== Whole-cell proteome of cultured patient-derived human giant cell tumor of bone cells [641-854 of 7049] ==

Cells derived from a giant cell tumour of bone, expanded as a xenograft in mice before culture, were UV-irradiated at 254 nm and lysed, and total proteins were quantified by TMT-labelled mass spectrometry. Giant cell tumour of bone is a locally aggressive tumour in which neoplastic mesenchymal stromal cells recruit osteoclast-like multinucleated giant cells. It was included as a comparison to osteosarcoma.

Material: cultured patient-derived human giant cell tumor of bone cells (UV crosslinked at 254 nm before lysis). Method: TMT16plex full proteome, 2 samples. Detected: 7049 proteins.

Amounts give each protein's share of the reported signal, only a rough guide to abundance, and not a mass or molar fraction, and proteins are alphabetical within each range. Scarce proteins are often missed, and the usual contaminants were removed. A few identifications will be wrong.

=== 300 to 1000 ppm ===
ABR [A0A0G2JQ41]
ACAA2 [A0A0B4J2A4]
ACADM [P11310]
ACAT1 [E9PKF3]
ACSL4 [O60488]
ADSL [A0A0A6YY92]
ADSS2 [P30520]
AFG2A [Q8NB90]
AHCTF1 [Q8WYP5]
AK2 [F8W1A4]
AK3 [Q9UIJ7]
ANLN [Q9NQW6]
ANP32A [H0YN26]
ANP32B [Q92688]
AP1G1 [O43747]
AP2B1 [P63010]
APEX1 [G3V3M6]
AQR [O60306]
ARHGAP18 [Q8N392]
ARHGDIB [H0YGX7]
ARHGEF1 [M0QZR4]
ATP6V1A [P38606]
ATP6V1E1 [P36543]
BCLAF1 [Q9NYF8]
BICD2 [Q8TD16]
BTF3L4 [E9PL10]
C1QBP [Q07021]
CALU [O43852]
CBR1 [P16152]
CCDC88A [Q3V6T2]
CD63 [F8VWK8]
CDC27 [G5EA36]
CDC73 [Q6P1J9]
CDH2 [P19022]
CEBPZ [Q03701]
CENPF [P49454]
CHMP2A [O43633]
CLIC1 [O00299]
CLINT1 [Q14677]
CLUH [I3L2B0]
COLGALT1 [Q8NBJ5]
COX4I1 [P13073]
CPNE3 [O75131]
CSNK2A1 [E7EU96]
CSPG4 [Q6UVK1]
CTSD [P07339]
CUL2 [A0A0A0MTN0]
CYFIP1 [Q7L576]
CYRIB [Q9NUQ9]
DAP3 [P51398]
DDX27 [Q96GQ7]
DHX36 [Q9H2U1]
DLAT [P10515]
DLST [P36957]
DNAJA2 [O60884]
DNAJC13 [O75165]
DNAJC8 [O75937]
DNM2 [P50570]
DPYSL2 [Q16555]
DSTN [P60981]
DYNC1LI1 [Q9Y6G9]
EBNA1BP2 [H7C2Q8]
EIF2AK2 [P19525]
EIF2AK4 [Q9P2K8]
EIF2S2 [P20042]
EIF3G [K7ER90]
EIF5 [P55010]
EIF5A [I3L397]
ERAP1 [Q9NZ08]
ETFA [P13804]
ETFB [P38117]
FERMT2 [Q96AC1]
FKBP10 [Q96AY3]
FKBP3 [Q00688]
FRYL [O94915]
FSCN1 [Q16658]
FTSJ3 [Q8IY81]
GALNT7 [Q86SF2]
GCC2 [Q8IWJ2]
GEMIN4 [I3L2C7]
GFPT1 [Q06210]
GSR [P00390]
GSS [P48637]
GSTO1 [P78417]
GTF2F2 [P13984]
H1-4 [P10412]
HEXB [P07686]
HMGB1 [P09429]
HNRNPR [O43390]
IDE [P14735]
IPO4 [Q8TEX9]
IQGAP3 [Q86VI3]
KIF11 [P52732]
KIF23 [H7BYN4]
KLC1 [Q07866]
KPNA2 [P52292]
LMCD1 [Q9NZU5]
LRRFIP1 [Q32MZ4]
MAGEB1 [P43366]
MAGEB2 [O15479]
MPRIP [H7C3G6]
MTHFD2 [P13995]
MYH10 [P35580]
MYO6 [A0A0A0MRM8]
NAA50 [E7EQ69]
NAMPT [P43490]
NBAS [A2RRP1]
NCAPG [Q9BPX3]
NCOR2 [Q9Y618]
NDC80 [O14777]
NEMF [O60524]
NHERF1 [O14745]
NKRF [O15226]
NOP2 [P46087]
NPLOC4 [Q8TAT6]
NT5C2 [P49902]
NUP133 [Q8WUM0]
NUP50 [Q9UKX7]
OLA1 [J3KQ32]
PAFAH1B1 [I3L3N5]
PAK2 [Q13177]
PARP4 [Q9UKK3]
PBRM1 [Q86U86]
PCM1 [Q15154]
PDHB [P11177]
PFKL [P17858]
PGM2 [Q96G03]
PLCG1 [P19174]
PLOD1 [Q02809]
PLOD3 [O60568]
PLS3 [P13797]
PNPT1 [Q8TCS8]
PPFIBP1 [Q86W92]
PPP5C [H0YDU8]
PRPF6 [O94906]
PSMA4 [P25789]
PSMA6 [G3V5Z7]
PSMD6 [Q15008]
PTPN11 [A0A0U1RRI0]
RAB3GAP2 [Q9H2M9]
RAI14 [Q9P0K7]
RBM12 [Q9NTZ6]
RCC2 [Q9P258]
RDX [P35241]
RFC2 [P35250]
RIF1 [Q5UIP0]
RNF213 [A0A0A0MTR7]
ROCK1 [Q13464]
ROCK2 [O75116]
RPAP3 [Q9H6T3]
RPL28 [P46779]
RPS15A [P62244]
RPS5 [M0R0F0]
RPS7 [P62081]
RUVBL1 [Q9Y265]
SACS [Q9NZJ4]
SAE1 [Q9UBE0]
SART3 [F8VV04]
SCAMP3 [O14828]
SCP2 [P22307]
SCRIB [A0A0G2JPP5]
SDHA [P31040]
SDHB [A0A087WXX8]
SEC16A [O15027]
SEC63 [Q9UGP8]
SEPT2 [B5MCX3]
SEPTIN7 [Q16181]
SLC25A13 [Q9UJS0]
SMARCAD1 [Q9H4L7]
SNRPA1 [P09661]
SON [P18583]
SRP68 [Q9UHB9]
SRSF6 [Q13247]
SRSF7 [C9JAB2]
SSBP1 [A0A0G2JLD8]
STAT3 [P40763]
STK10 [O94804]
SUGT1 [Q9Y2Z0]
SYMPK [Q92797]
TBC1D4 [O60343]
TFAM [Q00059]
TP53BP1 [A6NNK5]
TPM2 [P07951]
TSR1 [Q2NL82]
TUBB6 [K7ES63]
TUBGCP2 [Q9BSJ2]
TWF2 [Q6IBS0]
TXNDC5 [Q8NBS9]
U2AF2 [P26368]
UBA2 [Q9UBT2]
USP24 [Q9UPU5]
USP5 [P45974]
UTP4 [H3BSH7]
VASP [P50552]
VBP1 [P61758]
VDAC2 [P45880]
VPS13C [Q709C8]
VPS26A [O75436]
VRK1 [Q99986]
XPO5 [Q9HAV4]
XPO7 [E7ESC6]
ZYX [Q15942]

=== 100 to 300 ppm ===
DOCK10 [Q96BY6]
EHD4 [Q9H223]
KIAA1524 [A0A087X211]
MET [P08581]
NOP58 [Q9Y2X3]
NUDCD1 [Q96RS6]
PSMA1 [P25786]
RBM17 [Q96I25]
SMARCC2 [F8VXC8]
SNRNP70 [P08621]
TMX1 [Q9H3N1]
USP15 [Q9Y4E8]